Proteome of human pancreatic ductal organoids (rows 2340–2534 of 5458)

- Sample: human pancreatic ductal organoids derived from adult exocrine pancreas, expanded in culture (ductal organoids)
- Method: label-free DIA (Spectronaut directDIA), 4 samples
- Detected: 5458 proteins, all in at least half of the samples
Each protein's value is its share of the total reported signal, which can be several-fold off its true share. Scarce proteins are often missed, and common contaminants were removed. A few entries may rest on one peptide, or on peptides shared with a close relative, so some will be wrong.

gene	accession	protein name	share (ppm)	found in
LIMS1	P48059	LIM and senescent cell antigen-like-containing domain protein 1	60	4/4
CORO1B	Q9BR76	Coronin-1B	60	4/4
SLC25A22	Q9H936	Mitochondrial glutamate carrier 1	60	4/4
MYO18A	Q92614	Unconventional myosin-XVIIIa	60	4/4
GP2	P55259	Pancreatic secretory granule membrane major glycoprotein GP2	60	4/4
VPS13C	Q709C8	Intermembrane lipid transfer protein VPS13C	60	4/4
POLR2G	P62487	DNA-directed RNA polymerase II subunit RPB7	60	4/4
PSMB10	P40306	Proteasome subunit beta type-10	60	4/4
CDIPT	O14735	CDP-diacylglycerol--inositol 3-phosphatidyltransferase	60	4/4
AGL	P35573	Glycogen debranching enzyme	60	4/4
GRB2	P62993	Growth factor receptor-bound protein 2	60	4/4
RAVER1	Q8IY67	Ribonucleoprotein PTB-binding 1	60	4/4
TOMM20	Q15388	Mitochondrial import receptor subunit TOM20 homolog	60	4/4
PSMB8	P28062	Proteasome subunit beta type-8	60	4/4
CD164	Q04900	Sialomucin core protein 24	59	4/4
PPIL1	Q9Y3C6	Peptidyl-prolyl cis-trans isomerase-like 1	59	4/4
THOC2	Q8NI27	THO complex subunit 2	59	4/4
CCS	O14618	Copper chaperone for superoxide dismutase	59	4/4
SNRPD1	P62314	Small nuclear ribonucleoprotein Sm D1	59	4/4
SKIC2	Q15477	Superkiller complex protein 2	59	4/4
NUCKS1	Q9H1E3	Nuclear ubiquitous casein and cyclin-dependent kinase substrate 1	59	4/4
LACTB2	Q53H82	Endoribonuclease LACTB2	59	4/4
VPS4B	O75351	Vacuolar protein sorting-associated protein 4B	59	4/4
SLX9	Q9NSI2	Ribosome biogenesis protein SLX9 homolog	59	4/4
PFDN4	Q9NQP4	Prefoldin subunit 4	59	4/4
MRPS6	P82932	Small ribosomal subunit protein bS6m	59	4/4
CUX1	P39880	Homeobox protein cut-like 1	59	4/4
ALG1	Q9BT22	Chitobiosyldiphosphodolichol beta-mannosyltransferase	59	4/4
MT-ND2	P03891	NADH-ubiquinone oxidoreductase chain 2	59	4/4
GSTZ1	O43708	Maleylacetoacetate isomerase	59	4/4
CLPP	Q16740	ATP-dependent Clp protease proteolytic subunit, mitochondrial	59	4/4
CSTF2	P33240	Cleavage stimulation factor subunit 2	59	4/4
BACE2	Q9Y5Z0	Beta-secretase 2	59	4/4
POLR2B	P30876	DNA-directed RNA polymerase II subunit RPB2	59	4/4
ARHGEF2	Q92974	Rho guanine nucleotide exchange factor 2	59	4/4
YME1L1	Q96TA2	ATP-dependent zinc metalloprotease YME1L1	58	4/4
CP	P00450	Ceruloplasmin	58	4/4
CRKL	P46109	Crk-like protein	58	4/4
DRG2	P55039	Developmentally-regulated GTP-binding protein 2	58	4/4
IWS1	Q96ST2	Protein IWS1 homolog	58	4/4
GRK2	P25098	Beta-adrenergic receptor kinase 1	58	4/4
PHKB	Q93100	Phosphorylase b kinase regulatory subunit beta	58	4/4
PAPSS1	O43252	Bifunctional 3'-phosphoadenosine 5'-phosphosulfate synthase 1	58	4/4
STX4	Q12846	Syntaxin-4	58	4/4
PUM3	Q15397	Pumilio homolog 3	58	4/4
TMC4	Q7Z404	Voltage-gated chloride channel TMC4	58	4/4
LAMC1	P11047	Laminin subunit gamma-1	58	4/4
PIK3CB	P42338	Phosphatidylinositol 4,5-bisphosphate 3-kinase catalytic subunit beta isoform	58	4/4
EXOSC2	Q13868	Exosome complex component RRP4	58	4/4
GLA	P06280	Alpha-galactosidase A	58	4/4
SF3A2	Q15428	Splicing factor 3A subunit 2	58	4/4
GAK	O14976	Cyclin-G-associated kinase	58	4/4
ALDH4A1	P30038	Delta-1-pyrroline-5-carboxylate dehydrogenase, mitochondrial	58	4/4
TRIM47	Q96LD4	E3 ubiquitin-protein ligase TRIM47	58	4/4
PML	P29590	Protein PML	58	4/4
PPID	Q08752	Peptidyl-prolyl cis-trans isomerase D	58	4/4
BPNT1	O95861	3'(2'),5'-bisphosphate nucleotidase 1	58	4/4
GALM	Q96C23	Galactose mutarotase	58	4/4
MCEE	Q96PE7	Methylmalonyl-CoA epimerase, mitochondrial	58	4/4
STAM	Q92783	Signal transducing adapter molecule 1	57	4/4
AFDN	P55196	Afadin	57	4/4
LSM12	Q3MHD2	Protein LSM12	57	4/4
ARFGAP1	Q8N6T3	ADP-ribosylation factor GTPase-activating protein 1	57	4/4
PITPNA	Q00169	Phosphatidylinositol transfer protein alpha isoform	57	4/4
EIF3M	Q7L2H7	Eukaryotic translation initiation factor 3 subunit M	57	4/4
NDUFS6	O75380	NADH dehydrogenase [ubiquinone] iron-sulfur protein 6, mitochondrial	57	4/4
SLC27A2	O14975	Long-chain fatty acid transport protein 2	57	4/4
TRABD	Q9H4I3	TraB domain-containing protein	57	4/4
NUMB	P49757	Protein numb homolog	57	4/4
DDX41	Q9UJV9	Probable ATP-dependent RNA helicase DDX41	57	4/4
HSD17B11	Q8NBQ5	Estradiol 17-beta-dehydrogenase 11	57	4/4
BCKDHA	P12694	2-oxoisovalerate dehydrogenase subunit alpha, mitochondrial	57	4/4
CTPS2	Q9NRF8	CTP synthase 2	57	4/4
RAB3GAP1	Q15042	Rab3 GTPase-activating protein catalytic subunit	57	4/4
MRPS7	Q9Y2R9	Small ribosomal subunit protein uS7m	57	4/4
SCO2	O43819	Protein SCO2 homolog, mitochondrial	57	4/4
WFS1	O76024	Wolframin	57	4/4
PDXK	O00764	Pyridoxal kinase	57	4/4
LDLR	P01130	Low-density lipoprotein receptor	57	4/4
MRPL40	Q9NQ50	Large ribosomal subunit protein mL40	57	4/4
SMC2	O95347	Structural maintenance of chromosomes protein 2	57	4/4
OXSM	Q9NWU1	3-oxoacyl-[acyl-carrier-protein] synthase, mitochondrial	57	4/4
RO60	P10155	RNA-binding protein RO60	57	4/4
KRR1	Q13601	KRR1 small subunit processome component homolog	57	4/4
MYBBP1A	Q9BQG0	Myb-binding protein 1A	57	4/4
DENND1A	Q8TEH3	DENN domain-containing protein 1A	57	4/4
PUDP	Q08623	Pseudouridine-5'-phosphatase	57	4/4
HMGN4	O00479	High mobility group nucleosome-binding domain-containing protein 4	57	4/4
PNN	Q9H307	Pinin	57	4/4
TFF3	Q07654	Trefoil factor 3	57	4/4
LYRM7	Q5U5X0	Complex III assembly factor LYRM7	57	4/4
CHCHD4	Q8N4Q1	Mitochondrial intermembrane space import and assembly protein 40	56	4/4
MUCL1	Q96DR8	Mucin-like protein 1	56	3/4
DNAJC11	Q9NVH1	DnaJ homolog subfamily C member 11	56	4/4
PPME1	Q9Y570	Protein phosphatase methylesterase 1	56	4/4
NSUN2	Q08J23	RNA cytosine C(5)-methyltransferase NSUN2	56	4/4
SCAMP2	O15127	Secretory carrier-associated membrane protein 2	56	4/4
PPL	O60437	Periplakin	56	4/4
RBM10	P98175	RNA-binding protein 10	56	4/4
UNC119B	A6NIH7	Protein unc-119 homolog B	56	4/4
TUBGCP2	Q9BSJ2	Gamma-tubulin complex component 2	56	4/4
CDC42BPB	Q9Y5S2	Serine/threonine-protein kinase MRCK beta	56	4/4
SLC30A7	Q8NEW0	Zinc transporter 7	56	4/4
ABCF3	Q9NUQ8	ATP-binding cassette sub-family F member 3	56	4/4
RRP15	Q9Y3B9	RRP15-like protein	56	4/4
RDX	P35241	Radixin	56	4/4
GALK1	P51570	Galactokinase	56	4/4
TMC5	Q6UXY8	Transmembrane channel-like protein 5	56	4/4
KLC2	Q9H0B6	Kinesin light chain 2	56	4/4
PPFIBP2	Q8ND30	Liprin-beta-2	56	4/4
TXN2	Q99757	Thioredoxin, mitochondrial	56	4/4
TEP1	Q99973	Telomerase protein component 1	56	4/4
PHPT1	Q9NRX4	14 kDa phosphohistidine phosphatase	56	4/4
GCAT	O75600	2-amino-3-ketobutyrate coenzyme A ligase, mitochondrial	56	4/4
SART1	O43290	U4/U6.U5 tri-snRNP-associated protein 1	56	4/4
FAM107B	Q9H098	Protein FAM107B	56	4/4
IBA57	Q5T440	Iron-sulfur cluster assembly factor IBA57, mitochondrial	55	4/4
QNG1	Q5T6V5	Queuosine 5'-phosphate N-glycosylase/hydrolase	55	4/4
EPB41	P11171	Protein 4.1	55	4/4
MRPL21	Q7Z2W9	Large ribosomal subunit protein bL21m	55	4/4
TMX4	Q9H1E5	Thioredoxin-related transmembrane protein 4	55	4/4
INPP1	P49441	Inositol polyphosphate 1-phosphatase	55	4/4
EXD2	Q9NVH0	Exonuclease 3'-5' domain-containing protein 2	55	4/4
IL1RN	P18510	Interleukin-1 receptor antagonist protein	55	4/4
TUBB4A	P04350	Tubulin beta-4A chain	55	4/4
POLD4	Q9HCU8	DNA polymerase delta subunit 4	55	4/4
NUP35	Q8NFH5	Nucleoporin NUP35	55	4/4
RPS29	P62273	Small ribosomal subunit protein uS14	55	4/4
MRPS15	P82914	Small ribosomal subunit protein uS15m	55	4/4
NCAPD2	Q15021	Condensin complex subunit 1	55	4/4
CIAO1	O76071	Probable cytosolic iron-sulfur protein assembly protein CIAO1	55	4/4
MTCH1	Q9NZJ7	Mitochondrial carrier homolog 1	55	4/4
GINS2	Q9Y248	DNA replication complex GINS protein PSF2	55	2/4
NUP58	Q9BVL2	Nucleoporin p58/p45	55	4/4
CREBBP	Q92793	CREB-binding protein	55	3/4
MRPL20	Q9BYC9	Large ribosomal subunit protein bL20m	55	4/4
ZPR1	O75312	Zinc finger protein ZPR1	55	4/4
NDUFAF2	Q8N183	NADH dehydrogenase [ubiquinone] 1 alpha subcomplex assembly factor 2	55	4/4
PTGFRN	Q9P2B2	Prostaglandin F2 receptor negative regulator	55	4/4
POLR1C	O15160	DNA-directed RNA polymerases I and III subunit RPAC1	54	4/4
RNF40	O75150	E3 ubiquitin-protein ligase BRE1B	54	4/4
BRK1	Q8WUW1	Protein BRICK1	54	4/4
MSH2	P43246	DNA mismatch repair protein Msh2	54	4/4
AAGAB	Q6PD74	Alpha- and gamma-adaptin-binding protein p34	54	4/4
UTP15	Q8TED0	U3 small nucleolar RNA-associated protein 15 homolog	54	4/4
KDSR	Q06136	3-ketodihydrosphingosine reductase	54	4/4
GSDMD	P57764	Gasdermin-D	54	4/4
YBX3	P16989	Y-box-binding protein 3	54	4/4
TACC2	O95359	Transforming acidic coiled-coil-containing protein 2	54	4/4
STAT3	P40763	Signal transducer and activator of transcription 3	54	4/4
ARMC10	Q8N2F6	Armadillo repeat-containing protein 10	54	4/4
CHERP	Q8IWX8	Calcium homeostasis endoplasmic reticulum protein	54	4/4
DNAJC9	Q8WXX5	DnaJ homolog subfamily C member 9	54	4/4
HCFC1	P51610	Host cell factor 1	54	4/4
RIDA	P52758	2-iminobutanoate/2-iminopropanoate deaminase	54	4/4
MOB2	Q70IA6	MOB kinase activator 2	54	4/4
HBS1L	Q9Y450	HBS1-like protein	54	4/4
GCSH	P23434	Glycine cleavage system H protein, mitochondrial	54	4/4
PTDSS2	Q9BVG9	Phosphatidylserine synthase 2	54	4/4
THNSL1	Q8IYQ7	Threonine synthase-like 1	54	4/4
U2SURP	O15042	U2 snRNP-associated SURP motif-containing protein	54	4/4
NAGA	P17050	Alpha-N-acetylgalactosaminidase	54	4/4
LSM14A	Q8ND56	Protein LSM14 homolog A	53	4/4
BCR	P11274	Breakpoint cluster region protein	53	4/4
GPX4	P36969	Phospholipid hydroperoxide glutathione peroxidase GPX4	53	4/4
INTS2	Q9H0H0	Integrator complex subunit 2	53	4/4
SHMT1	P34896	Serine hydroxymethyltransferase, cytosolic	53	4/4
CDK6	Q00534	Cyclin-dependent kinase 6	53	4/4
MANEA	Q5SRI9	Glycoprotein endo-alpha-1,2-mannosidase	53	4/4
CNPY3	Q9BT09	Protein canopy homolog 3	53	4/4
MAPK13	O15264	Mitogen-activated protein kinase 13	53	4/4
TIMM8A	O60220	Mitochondrial import inner membrane translocase subunit Tim8 A	53	4/4
FUT8	Q9BYC5	Alpha-(1,6)-fucosyltransferase	53	4/4
CERT1	Q9Y5P4	Ceramide transfer protein	53	4/4
PURA	Q00577	Transcriptional activator protein Pur-alpha	53	4/4
LYAR	Q9NX58	Cell growth-regulating nucleolar protein	53	4/4
GTF2B	Q00403	Transcription initiation factor IIB	53	4/4
SELENOO	Q9BVL4	Protein adenylyltransferase SelO, mitochondrial	53	4/4
PPIL3	Q9H2H8	Peptidyl-prolyl cis-trans isomerase-like 3	53	4/4
ARHGEF10L	Q9HCE6	Rho guanine nucleotide exchange factor 10-like protein	53	4/4
RAB9A	P51151	Ras-related protein Rab-9A	53	4/4
FUS	P35637	RNA-binding protein FUS	53	4/4
PAFAH1B3	Q15102	Platelet-activating factor acetylhydrolase IB subunit alpha1	53	4/4
MRPL18	Q9H0U6	Large ribosomal subunit protein uL18m	53	4/4
CRK	P46108	Adapter molecule crk	53	4/4
HIGD1A	Q9Y241	HIG1 domain family member 1A, mitochondrial	53	4/4
GGCX	P38435	Vitamin K-dependent gamma-carboxylase	53	4/4
UBQLN1	Q9UMX0	Ubiquilin-1	53	4/4
ESRP2	Q9H6T0	Epithelial splicing regulatory protein 2	53	4/4
RAB13	P51153	Ras-related protein Rab-13	53	4/4
DCTN4	Q9UJW0	Dynactin subunit 4	53	4/4
BDH2	Q9BUT1	Dehydrogenase/reductase SDR family member 6	53	4/4
PPP2CA	P67775	Serine/threonine-protein phosphatase 2A catalytic subunit alpha isoform	53	4/4
DPY19L1	Q2PZI1	Protein C-mannosyl-transferase DPY19L1	53	4/4
CBX5	P45973	Chromobox protein homolog 5	52	4/4